# PC 42:10

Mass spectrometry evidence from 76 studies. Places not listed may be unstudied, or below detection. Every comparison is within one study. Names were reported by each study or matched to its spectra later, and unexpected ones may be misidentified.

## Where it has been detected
  blood plasma (Homo sapiens)	17 studies
  blood serum (Homo sapiens)	6 studies
  blood plasma (Mus musculus)	6 studies
  liver (Mus musculus)	6 studies
  skeletal muscle (Mus musculus)	3 studies
  retina (Mus musculus)	3 studies
  sciatic nerve (Mus musculus)	3 studies
  blood serum (Mus musculus)	3 studies
  Huh-7 Lok cells (Homo sapiens)	2 studies
  kidney (Mus musculus)	2 studies
  lung airways (Mus musculus)	2 studies
  heart (Mus musculus)	2 studies
  brain (Mus musculus)	2 studies
  blood plasma (Rattus norvegicus)	2 studies
  cultured cells (Trypanosoma brucei brucei)	2 studies
  skeletal muscle (Danio rerio)	1 study
  pancreas (Homo sapiens)	1 study
  MDA-MB-468 cells (Homo sapiens)	1 study
  Huh7 cells (Homo sapiens)	1 study
  pancreatic cyst fluid (Homo sapiens)	1 study
  skeletal muscle (Homo sapiens)	1 study
  muscle (Homo sapiens)	1 study
  K562 cells (Homo sapiens)	1 study
  iPSC-derived cardiomyocytes (Homo sapiens)	1 study
  liver (Homo sapiens)	1 study
  prostate (Homo sapiens)	1 study
  hepatocytes (Homo sapiens)	1 study
  umbilical cord blood plasma (Homo sapiens)	1 study
  cord blood plasma (Homo sapiens)	1 study
  superior frontal grey matter (Homo sapiens)	1 study
  superior frontal white matter (Homo sapiens)	1 study
  superior parietal grey matter (Homo sapiens)	1 study
  superior parietal white matter (Homo sapiens)	1 study
  hippocampus (Homo sapiens)	1 study
  MIA PaCa-2 cells (Homo sapiens)	1 study
  frontal cortex (Homo sapiens)	1 study
  foreskin fibroblasts (Homo sapiens)	1 study
  foreskin fibroblasts (Homo sapiens with Human betaherpesvirus 5)	1 study
  Hep3B cells (Homo sapiens)	1 study
  HT-1080 cells (Homo sapiens)	1 study
  adrenal gland (Mus musculus)	1 study
  brown adipose tissue (Mus musculus)	1 study
  eye (Mus musculus)	1 study
  dorsal root ganglion (Mus musculus)	1 study
  epididymal adipose tissue (Mus musculus)	1 study
  cerebral cortex (Mus musculus)	1 study
  blood serum (Mus musculus with Toxoplasma gondii)	1 study
  lung (Mus musculus)	1 study
  lung (Mus musculus with Mycobacterium tuberculosis)	1 study
  spinal cord (Mus musculus)	1 study
  heart ventricle (Mus musculus)	1 study
  mPDAC1 cells (Mus musculus)	1 study
  pancreatic cancer cells (Mus musculus)	1 study
  supraspinatus muscle (Rattus norvegicus)	1 study
  distal colon (Rattus norvegicus)	1 study
  colon (Rattus norvegicus)	1 study
  intestinal neoplasm (Rattus norvegicus)	1 study
  blood serum (Rattus norvegicus)	1 study

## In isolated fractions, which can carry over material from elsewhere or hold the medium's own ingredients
  frontal cortex, extracellular vesicles (Homo sapiens)	1 study
  gastrocnemius muscle, mitochondria (Rattus norvegicus)	1 study

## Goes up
  blood plasma of male C57BL/6 mice; high-fat diet vs control diet, at 16 weeks: 3.3x (n=10)
  colon of rats; fish oil vs control: 2.6x (n=3)
  colon of rats; fish oil vs no fish oil, both with AOM: 1.7x (n=3)
  distal colon of rats; fish oil vs no fish oil, without tumor: 1.9x (n=3)
  human K562 cells; 1000 nM methotrexate (24 h) vs vehicle: 2.1x (n=10)
  lung of adult female BALB/c mice; 12 weeks after Mycobacterium tuberculosis infection vs uninfected: 1.6x (n=5)
  human MDA-MB-468 breast cancer cells; 370 µM homocysteine for 8 h vs 100 µM methionine at 0 h: 1.7x (n=3)
  femoral muscle of male C57BL/6J mice; aged (112 weeks) vs young (8 weeks): 2.4x (n=5)
  left supraspinatus muscle of rats; 10 days after rotator cuff tear vs before tear: 1.7x (n=5)

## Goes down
  blood plasma of Ldlr-/- mice fed a high-fat diet enriched in trans unsaturated fatty acids vs blood plasma of Ldlr-/- mice fed a high-fat diet enriched in cis unsaturated fatty acids; trans vs cis unsaturated high-fat diet: 5.2x (n=10)
  blood plasma of 26-week-old female mice; alkylglycerol diet vs standard chow, in dilated cardiomyopathy: 2x (n=7)
  blood plasma of 26-week-old female mice; alkylglycerol diet vs standard chow, in non-transgenic mice: 2.8x (n=11)
  blood plasma of 26-week-old male mice; alkylglycerol diet vs standard chow, in dilated cardiomyopathy: 2x (n=8)
  blood plasma of adult male FVB/NJ mice; streptozotocin-induced diabetes (16 weeks) vs non-diabetic vehicle: 2.5x (n=6)
  brown adipose tissue of 8-10 week old male C57BL/6J mice; Fads2 knockout vs wild type: 7.2x (n=3)
  cultured bloodstream-form Trypanosoma brucei brucei strain 427 cells; MMV688776 (0.5 µM, 5 h) vs DMSO: 1.8x (n=3)
  cultured bloodstream-form Trypanosoma brucei brucei strain 427 cells; MMV688797 (0.5 µM, 5 h) vs DMSO: 1.6x (n=4)
  cultured bloodstream-form Trypanosoma brucei brucei strain 427 cells; MMV689028 (0.5 µM, 5 h) vs DMSO: 1.6x (n=4)
  cultured bloodstream-form Trypanosoma brucei brucei strain 427 cells; MMV689029 (0.5 µM, 5 h) vs DMSO: 1.5x (n=4)
  eye of 8-10 week old male C57BL/6J mice; Fads2 knockout vs wild type: 3.9x (n=3)
  human Hep3B cells expressing wild-type PNPLA3; oleic acid (24 h) vs basal medium, in wild-type PNPLA3 cells: 2.3x (n=12)
  human Hep3B cells expressing PNPLA3(I148M); oleic acid (24 h) vs basal medium, in PNPLA3(I148M) cells: 2.6x (n=12)
  KrasG12D; Trp53-null mouse pancreatic ductal adenocarcinoma cells (mPDAC1) cultured in RPMI-1640; lipid-depleted vs lipid-replete serum, in RPMI: 3.1x (n=3)
  KrasG12D; Trp53-null mouse pancreatic ductal adenocarcinoma cells (mPDAC1) cultured in TIFM; lipid-depleted vs lipid-replete serum, in TIFM: 1.6x (n=3)
  KrasG12D; Trp53-null mouse pancreatic ductal adenocarcinoma cells (mPDAC1) cultured in TIFM supplemented with 1.149 mM arginine; lipid-depleted vs lipid-replete serum, in TIFM + arginine: 2.5x (n=3)
  skeletal muscle of 8-10 week old male C57BL/6J mice; Fads2 knockout vs wild type: 5.9x (n=3)
  left supraspinatus muscle of rats; 30 days after rotator cuff tear vs before tear: 3x (n=5)
  ventricles of approximately 20-week-old female FVB/N mice; dnPI3K transgene (homozygous) vs non-transgenic, females: 2.4x (n=11)
  ventricles of approximately 20-week-old male FVB/N mice; dnPI3K transgene (homozygous) vs non-transgenic, males: 3.3x (n=7)
  ventricles of approximately 20-week-old male FVB/N mice; dnPI3K transgene (heterozygous) vs non-transgenic, males: 2.6x (n=10)

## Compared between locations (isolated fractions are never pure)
  Homo sapiens; cord blood vs first trimester maternal plasma: 1.5x lower (n=44)